# ispU Ditrans,polycis-undecaprenyl-diphosphate synthase ((2E,6E)-farnesyl-diphosphate specific) in Escherichia coli

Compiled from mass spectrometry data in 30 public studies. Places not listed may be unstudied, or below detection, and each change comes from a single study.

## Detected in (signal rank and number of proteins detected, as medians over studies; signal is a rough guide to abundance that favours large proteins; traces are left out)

biofilm  rank 830 of 2400 (1 study)
cultured cells (Escherichia coli with Escherichia phage hildybeyeler)  rank 1200 of 2400 (1 study)
cultured cells (Escherichia coli with Escherichia virus T7)  rank 1400 of 2700 (1 study)
cultured cells  rank 1300 of 2100 (23 studies, middle half 1200 to 1400)

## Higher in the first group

90 min outgrowth vs stationary phase (0 min), in Escherichia coli K-12 cells growing in LB: 10x (n=2)
5x rnpA49 amplification vs rnpA49 parent, both at 40 C, in Escherichia coli K-12 MG1655 cultures: 1.6x (n=2)

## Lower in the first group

editing-deficient IleRS vs wild-type IleRS, both with clpB deletion and valine added, in Escherichia coli K-12 cells: 1.6x (n=4)
valine added vs no addition, editing-deficient IleRS with clpB deletion, in Escherichia coli K-12 cells: 1.6x (n=4)
norvaline added vs no addition, editing-deficient IleRS with clpB deletion, in Escherichia coli K-12 cells: 1.6x (n=4)
early stationary phase vs exponential phase, in Escherichia coli K-12 DH5α cells grown in M9LB medium: 1.4x (n=3)
Resc4 expression vs natural metC expression, in soluble fraction of E. coli delta metC cells grown in minimal medium to stationary phase: 1.7x (n=3)